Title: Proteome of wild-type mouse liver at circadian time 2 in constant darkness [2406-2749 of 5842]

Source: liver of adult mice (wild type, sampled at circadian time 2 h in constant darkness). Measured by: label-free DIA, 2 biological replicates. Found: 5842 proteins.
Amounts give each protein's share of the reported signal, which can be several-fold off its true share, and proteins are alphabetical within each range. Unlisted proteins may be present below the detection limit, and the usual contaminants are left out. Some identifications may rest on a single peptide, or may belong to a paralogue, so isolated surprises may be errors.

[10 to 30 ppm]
• Aamp (Angio-associated migratory cell protein)
• Aasdhppt (L-aminoadipate-semialdehyde dehydrogenase-phosphopantetheinyl transferase)
• Abcd1 (ATP-binding cassette sub-family D member 1)
• Abcf3 (ATP-binding cassette sub-family F member 3)
• Abhd12 (Lysophosphatidylserine lipase ABHD12)
• Abracl (Costars family protein ABRACL)
• Abraxas2 (BRISC complex subunit Abraxas 2)
• Acin1 (Apoptotic chromatin condensation inducer in the nucleus)
• Acsm2 (Acyl-coenzyme A synthetase ACSM2, mitochondrial)
• Actl6a (Actin-like protein 6A)
• Adck5 (Uncharacterized aarF domain-containing protein kinase 5)
• Add1 (Alpha-adducin)
• Afm (Afamin)
• Ahnak (AHNAK nucleoprotein)
• Akt1s1 (Proline-rich AKT1 substrate 1)
• Amdhd2 (N-acetylglucosamine-6-phosphate deacetylase)
• Amfr (E3 ubiquitin-protein ligase AMFR)
• Ank3 (Ankyrin-3)
• Ankhd1 (Ankyrin repeat and KH domain containing 1)
• Aox2 (Aldehyde oxidase 2)
• Apoa5 (Apolipoprotein A-V)
• Apoc3 (Apolipoprotein C-III)
• Apol9b (Apolipoprotein L 9b)
• Appl1 (DCC-interacting protein 13-alpha)
• Araf (Serine/threonine-protein kinase A-Raf)
• Arfgef1 (Brefeldin A-inhibited guanine nucleotide-exchange protein 1)
• Arhgef10l (Rho guanine nucleotide exchange factor 10-like protein)
• Arhgef7 (Rho guanine nucleotide exchange factor 7)
• Arl3 (ADP-ribosylation factor-like protein 3)
• Arl6ip5 (PRA1 family protein 3)
• Arpp19 (cAMP-regulated phosphoprotein 19)
• Ate1 (Arginyl-tRNA--protein transferase 1)
• Atp2b1 (Plasma membrane calcium-transporting ATPase 1)
• Atp6v0a1 (V-type proton ATPase 116 kDa subunit a 1)
• Atxn10 (Ataxin-10)
• Aurkaip1 (Small ribosomal subunit protein mS38)
• B3gat3 (Galactosylgalactosylxylosylprotein 3-beta-glucuronosyltransferase 3)
• Bcas3 (BCAS3 microtubule associated cell migration factor)
• Bccip (BRCA2 and CDKN1A-interacting protein)
• Bclaf1 (Bcl-2-associated transcription factor 1)
• Bnip1 (Vesicle transport protein SEC20)
• Bri3bp (BRI3-binding protein)
• Bst2 (Bone marrow stromal antigen 2)
• Btf3 (Transcription factor BTF3)
• C2cd2l (Phospholipid transfer protein C2CD2L)
• C4bpa (C4b-binding protein)
• C6 (Complement component C6)
• Capn1 (Calpain-1 catalytic subunit)
• Card19 (Caspase recruitment domain-containing protein 19)
• Casp7 (Caspase-7)
• Cdc123 (Translation initiation factor eIF2 assembly protein)
• Cdkn2aip (CDKN2A-interacting protein)
• Cfi (Complement factor I)
• Chchd4 (Mitochondrial intermembrane space import and assembly protein 40)
• Ckb (Creatine kinase B-type)
• Clcc1 (Chloride channel CLIC-like protein 1)
• Cmtm6 (CKLF-like MARVEL transmembrane domain-containing protein 6)
• Cnot1 (CCR4-NOT transcription complex subunit 1)
• Cnpy3 (Protein canopy homolog 3)
• Col18a1 (Collagen alpha-1(XVIII) chain)
• Commd7 (COMM domain-containing protein 7)
• Comtd1 (Catechol O-methyltransferase domain-containing protein 1)
• Cops2 (COP9 signalosome complex subunit 2)
• Cotl1 (Coactosin-like protein)
• Cpn2 (Carboxypeptidase N subunit 2)
• Cpsf6 (Cleavage and polyadenylation specificity factor subunit 6)
• Creld2 (Protein disulfide isomerase Creld2)
• Cryzl2 (Quinone oxidoreductase-like protein 2)
• Cstf2 (Cleavage stimulation factor subunit 2)
• Cul3 (Cullin-3)
• Cul4a (Cullin-4A)
• Cul5 (Cullin-5)
• Cyp2j6 (Cytochrome P450 2J6)
• Cyp39a1 (24-hydroxycholesterol 7-alpha-hydroxylase)
• Cyp7a1 (Cytochrome P450 7A1)
• Dap (Death-associated protein 1)
• Dctn2 (Dynactin subunit 2)
• Dcun1d1 (DCN1-like protein 1)
• Ddx42 (ATP-dependent RNA helicase DDX42)
• Dek (Protein DEK)
• Dennd10 (DENN domain-containing protein 10)
• Dgat1 (Diacylglycerol O-acyltransferase 1)
• Dmd (Dystrophin)
• Dmtn (Dematin)
• Dnajb1 (DnaJ homolog subfamily B member 1)
• Dnajb4 (DnaJ homolog subfamily B member 4)
• Dnajc13 (DnaJ heat shock protein family (Hsp40) member C13)
• Dnajc7 (DnaJ homolog subfamily C member 7)
• Dsc2 (Desmocollin-2)
• Dusp3 (Dual specificity protein phosphatase 3)
• Dync1i2 (Cytoplasmic dynein 1 intermediate chain 2)
• Ehd4 (EH domain-containing protein 4)
• Eif2b4 (Translation initiation factor eIF2B subunit delta)
• Emc8 (ER membrane protein complex subunit 8)
• Emd (Emerin)
• Eml2 (Echinoderm microtubule-associated protein-like 2)
• Eny2 (Transcription and mRNA export factor ENY2)
• Errfi1 (ERBB receptor feedback inhibitor 1)
• Etfrf1 (Electron transfer flavoprotein regulatory factor 1)
• Exoc4 (Exocyst complex component 4)
• Exosc2 (Exosome complex component RRP4)
• F10 (Coagulation factor X)
• Farp1 (FERM, ARHGEF and pleckstrin domain-containing protein 1)
• Fbxl15 (F-box/LRR-repeat protein 15)
• Fbxo22 (F-box only protein 22)
• Fbxo30 (F-box only protein 30)
• Fcgr2 (Low affinity immunoglobulin gamma Fc region receptor II)
• Fcgrt (IgG receptor FcRn large subunit p51)
• Fcsk (L-fucose kinase)
• Fdft1 (Squalene synthase)
• Fitm2 (Acyl-coenzyme A diphosphatase FITM2)
• Fkbp11 (Peptidyl-prolyl cis-trans isomerase FKBP11)
• Fmo4 (Dimethylaniline monooxygenase [N-oxide-forming] 4)
• Fn3krp (Ketosamine-3-kinase)
• Galns (N-acetylgalactosamine-6-sulfatase)
• Gatd1 (Glutamine amidotransferase-like class 1 domain-containing protein 1)
• Ggct (Gamma-glutamylcyclotransferase)
• Gnb3 (Guanine nucleotide-binding protein G(I)/G(S)/G(T) subunit beta-3)
• Gopc (Golgi-associated PDZ and coiled-coil motif-containing protein)
• Gpaa1 (GPI-anchor transamidase component GPAA1)
• Gprin3 (G protein-regulated inducer of neurite outgrowth 3)
• Grcc10 (Protein C10)
• Gsk3b (Glycogen synthase kinase-3 beta)
• Gtf2i (General transcription factor II-I)
• Guk1 (Guanylate kinase)
• Hectd3 (E3 ubiquitin-protein ligase HECTD3)
• Helz2 (3'-5' exoribonuclease HELZ2)
• Hexa (Beta-hexosaminidase subunit alpha)
• Hexim1 (Protein HEXIM1)
• Hgsnat (Heparan-alpha-glucosaminide N-acetyltransferase)
• Hmox2 (Heme oxygenase 2)
• Hook3 (Protein Hook homolog 3)
• Hras (GTPase HRas)
• Hs1bp3 (HCLS1-binding protein 3)
• Hspa12a (Heat shock 70 kDa protein 12A)
• Htra2 (Serine protease HTRA2, mitochondrial)
• Icam1 (Intercellular adhesion molecule 1)
• Ifih1 (Interferon-induced helicase C domain-containing protein 1)
• Ighg3 (Immunoglobulin heavy constant gamma 3)
• Igkv6-23 (Immunoglobulin kappa variable 6-23)
• Il1rap (Interleukin-1 receptor accessory protein)
• Ilf3 (Interleukin enhancer-binding factor 3)
• Inpp5b (Type II inositol 1,4,5-trisphosphate 5-phosphatase)
• Ipo4 (Importin-4)
• Isca2 (Iron-sulfur cluster assembly 2 homolog, mitochondrial)
• Iscu (Iron-sulfur cluster assembly enzyme ISCU)
• Ist1 (IST1 homolog)
• Itga5 (Integrin alpha-5)
• Itsn1 (Intersectin-1)
• Itsn2 (Intersectin-2)
• Klc4 (Kinesin light chain 4)
• Klhdc4 (Kelch domain-containing protein 4)
• Klkb1 (Plasma kallikrein)
• Lamtor1 (Ragulator complex protein LAMTOR1)
• Lancl1 (Glutathione S-transferase LANCL1)
• Lemd2 (LEM domain-containing protein 2)
• Lrba (Lipopolysaccharide-responsive and beige-like anchor protein)
• Lsm12 (Protein LSM12)
• Lsm6 (U6 snRNA-associated Sm-like protein LSm6)
• Ltn1 (E3 ubiquitin-protein ligase listerin)
• Macf1 (Microtubule-actin cross-linking factor 1, isoforms 1/2/3/4)
• Map2k4 (Dual specificity mitogen-activated protein kinase kinase 4)
• Mapk9 (Mitogen-activated protein kinase 9)
• Mapre3 (Microtubule-associated protein RP/EB family member 3)
• Mbnl1 (Muscleblind-like protein 1)
• Mfn2 (Mitofusin-2)
• Miga2 (Mitoguardin 2)
• Mob2 (MOB kinase activator 2)
• Mpp1 (55 kDa erythrocyte membrane protein)
• Mrpl16 (Large ribosomal subunit protein uL16m)
• Mrpl19 (Large ribosomal subunit protein bL19m)
• Mrpl2 (Large ribosomal subunit protein uL2m)
• Mrpl27 (Large ribosomal subunit protein bL27m)
• Mrpl3 (Large ribosomal subunit protein uL3m)
• Mrpl32 (Large ribosomal subunit protein bL32m)
• Mrpl4 (Large ribosomal subunit protein uL4m)
• Mrpl46 (Large ribosomal subunit protein mL46)
• Mrpl9 (Large ribosomal subunit protein bL9m)
• Mrps10 (Small ribosomal subunit protein uS10m)
• Mrps15 (Small ribosomal subunit protein uS15m)
• Mrps25 (Small ribosomal subunit protein mS25)
• Mrps26 (Small ribosomal subunit protein mS26)
• Mrps27 (Small ribosomal subunit protein mS27)
• Mrps5 (Small ribosomal subunit protein uS5m)
• Mrto4 (mRNA turnover protein 4 homolog)
• Msrb1 (Methionine-R-sulfoxide reductase B1)
• Mt-Cyb (Cytochrome b)
• Mtco1 (Cytochrome c oxidase subunit 1)
• Mvd (Diphosphomevalonate decarboxylase)
• Mvk (Mevalonate kinase)
• Myh10 (Myosin-10)
• Mylk (Myosin light chain kinase, smooth muscle)
• Nae1 (NEDD8-activating enzyme E1 regulatory subunit)
• Napg (Gamma-soluble NSF attachment protein)
• Nectin2 (Nectin-2)
• Nhlrc3 (NHL repeat-containing protein 3)
• Nhp2 (H/ACA ribonucleoprotein complex subunit 2)
• Ninj1 (Ninjurin-1)
• Nlrx1 (NLR family member X1)
• Nmi (N-myc-interactor)
• Nmral1 (NmrA-like family domain-containing protein 1)
• Nqo1 (NAD(P)H dehydrogenase [quinone] 1)
• Nrdc (Nardilysin)
• Numa1 (Nuclear mitotic apparatus protein 1)
• Nup205 (Nucleoporin 205)
• Nutf2 (Nuclear transport factor 2)
• Ogfr (Opioid growth factor receptor)
• Osbpl11 (Oxysterol-binding protein-related protein 11)
• Osbpl8 (Oxysterol-binding protein-related protein 8)
• Pak3 (Serine/threonine-protein kinase PAK 3)
• Parp1 (Poly [ADP-ribose] polymerase 1)
• Parp3 (Protein mono-ADP-ribosyltransferase PARP3)
• Pdlim3 (PDZ and LIM domain protein 3)
• Pea15 (Astrocytic phosphoprotein PEA-15)
• Pex14 (Peroxisomal membrane protein PEX14)
• Pfdn1 (Prefoldin subunit 1)
• Pfdn2 (Prefoldin subunit 2)
• Pfdn6 (Prefoldin subunit 6)
• Pgm2 (Phosphopentomutase)
• Phf5a (PHD finger-like domain-containing protein 5A)
• Phkg2 (Phosphorylase b kinase gamma catalytic chain, liver/testis isoform)
• Pi4ka (Phosphatidylinositol 4-kinase alpha)
• Pigs (GPI-anchor transamidase component PIGS)
• Pisd (Phosphatidylserine decarboxylase proenzyme, mitochondrial)
• Pla2g12b (Group XIIB secretory phospholipase A2-like protein)
• Pld4 (5'-3' exonuclease PLD4)
• Plekha5 (Pleckstrin homology domain containing, family A member 5)
• Plin2 (Perilipin-2)
• Plxnd1 (Plexin-D1)
• Pml (Protein PML)
• Pnn (Pinin)
• Ppat (Amidophosphoribosyltransferase)
• Ppfibp2 (Liprin-beta-2)
• Ppip5k2 (Inositol hexakisphosphate and diphosphoinositol-pentakisphosphate kinase 2)
• Ppp1r13b (Apoptosis-stimulating of p53 protein 1)
• Ppp2r5a (Serine/threonine-protein phosphatase 2A 56 kDa regulatory subunit alpha isoform)
• Ppt2 (Lysosomal thioesterase PPT2)
• Prelp (Prolargin)
• Prkacb (cAMP-dependent protein kinase catalytic subunit beta)
• Prkag1 (5'-AMP-activated protein kinase subunit gamma-1)
• Prmt1 (Protein arginine N-methyltransferase 1)
• Prune1 (Exopolyphosphatase PRUNE1)
• Psme3 (Proteasome activator complex subunit 3)
• Ptgs1 (Prostaglandin G/H synthase 1)
• Ptpmt1 (Phosphatidylglycerophosphatase and protein-tyrosine phosphatase 1)
• Ptprd (Receptor-type tyrosine-protein phosphatase delta)
• Puf60 (Poly(U)-binding-splicing factor PUF60)
• Pusl1 (tRNA pseudouridine synthase-like 1)
• Pxn (Paxillin)
• Pygb (Glycogen phosphorylase, brain form)
• Q8VE95 (UPF0598 protein C8orf82 homolog)
• Rab4a (Ras-related protein Rab-4A)
• Ranbp10 (Ran-binding protein 10)
• Rars2 (Probable arginine--tRNA ligase, mitochondrial)
• Rbm15 (RNA-binding protein 15)
• Rbm25 (RNA-binding protein 25)
• Rdh10 (Retinol dehydrogenase 10)
• Rdh14 (Retinol dehydrogenase 14)
• Rex1bd (Required for excision 1-B domain-containing protein)
• Rigi (Antiviral innate immune response receptor RIG-I)
• Rimoc1 (RAB7A-interacting MON1-CCZ1 complex subunit 1)
• Riok3 (Serine/threonine-protein kinase RIO3)
• Rmnd1 (Required for meiotic nuclear division protein 1 homolog)
• Rpe (Ribulose-phosphate 3-epimerase)
• Rpl34 (Large ribosomal subunit protein eL34)
• Rps6kb2 (Ribosomal protein S6 kinase beta-2)
• Rsl1d1 (Ribosomal L1 domain-containing protein 1)
• Rusf1 (RUS family member 1)
• Rwdd1 (RWD domain-containing protein 1)
• S100a10 (Protein S100-A10)
• Sbds (Ribosome maturation protein SBDS)
• Scyl2 (SCY1-like protein 2)
• Sdc1 (Syndecan-1)
• Sec14l3 (SEC14-like 3 (S. cerevisiae))
• Sec16b (Protein transport protein Sec16B)
• Sepsecs (O-phosphoseryl-tRNA(Sec) selenium transferase)
• Serinc5 (Serine incorporator 5)
• Serpinb6 (Serpin B6)
• Serpinf2 (Alpha-2-antiplasmin)
• Serping1 (Plasma protease C1 inhibitor)
• Serpinh1 (Serpin H1)
• Setd3 (Actin-histidine N-methyltransferase)
• Sf3a1 (Splicing factor 3A subunit 1)
• Sf3a3 (Splicing factor 3A subunit 3)
• Sf3b6 (Splicing factor 3B subunit 6)
• Shfl (Shiftless antiviral inhibitor of ribosomal frameshifting protein homolog)
• Skic2 (Superkiller complex protein 2)
• Slc2a9 (Solute carrier family 2, facilitated glucose transporter member 9)
• Slc30a7 (Zinc transporter 7)
• Slc33a1 (Acetyl-coenzyme A transporter 1)
• Smad2 (Mothers against decapentaplegic homolog 2)
• Smap1 (Stromal membrane-associated protein 1)
• Smarcc2 (SWI/SNF complex subunit SMARCC2)
• Snrnp40 (U5 small nuclear ribonucleoprotein 40 kDa protein)
• Snrpf (Small nuclear ribonucleoprotein F)
• Snx1 (Sorting nexin-1)
• Snx27 (Sorting nexin-27)
• Snx9 (Sorting nexin-9)
• Spcs1 (Signal peptidase complex subunit 1)
• Spryd7 (SPRY domain-containing protein 7)
• Srp19 (Signal recognition particle 19 kDa protein)
• Srrm2 (Serine/arginine repetitive matrix protein 2)
• Srsf9 (Serine/arginine-rich splicing factor 9)
• Ssbp1 (Single-stranded DNA-binding protein, mitochondrial)
• Ssrp1 (FACT complex subunit SSRP1)
• Stau1 (Double-stranded RNA-binding protein Staufen homolog 1)
• Stim1 (Stromal interaction molecule 1)
• Stx5 (Syntaxin-5)
• Supt5h (Transcription elongation factor SPT5)
• Supv3l1 (ATP-dependent RNA helicase SUPV3L1, mitochondrial)
• Tapt1 (Transmembrane anterior posterior transformation protein 1)
• Tatdn1 (Deoxyribonuclease TATDN1)
• Tbc1d13 (TBC1 domain family member 13)
• Tbcb (Tubulin-folding cofactor B)
• Tbcd (Tubulin-specific chaperone D)
• Tcea1 (Transcription elongation factor A protein 1)
• Tcerg1 (Transcription elongation regulator 1)
• Tial1 (Nucleolysin TIAR)
• Timm10 (Mitochondrial import inner membrane translocase subunit Tim10)
• Tinagl1 (Tubulointerstitial nephritis antigen-like)
• Tln2 (Talin-2)
• Tmem43 (Transmembrane protein 43)
• Tnpo3 (Transportin-3)
• Tomm34 (Mitochondrial import receptor subunit TOM34)
• Top2b (DNA topoisomerase 2-beta)
• Tpk1 (Thiamine pyrophosphokinase 1)
• Tpr (Nucleoprotein TPR)
• Trappc8 (Trafficking protein particle complex 8)
• Trim25 (E3 ubiquitin/ISG15 ligase TRIM25)
• Tsc22d1 (TSC22 domain family protein 1)
• Tstd3 (Thiosulfate sulfurtransferase/rhodanese-like domain-containing protein 3)
• Ubac1 (Ubiquitin-associated domain-containing protein 1)
• Ube2r2 (Ubiquitin-conjugating enzyme E2 R2)
• Ubfd1 (Ubiquitin domain-containing protein UBFD1)
• Ubqln2 (Ubiquilin-2)
• Vma21 (Vacuolar ATPase assembly integral membrane protein Vma21)
• Vnn1 (Pantetheinase)
• Vps35l (VPS35 endosomal protein-sorting factor-like)
• Vps36 (Vacuolar protein-sorting-associated protein 36)
• Yipf3 (Protein YIPF3)
• Zc3h15 (Zinc finger CCCH domain-containing protein 15)
• Zc3hav1 (Zinc finger CCCH-type antiviral protein 1)
• Zmpste24 (CAAX prenyl protease 1 homolog)
• Znf207 (BUB3-interacting and GLEBS motif-containing protein ZNF207)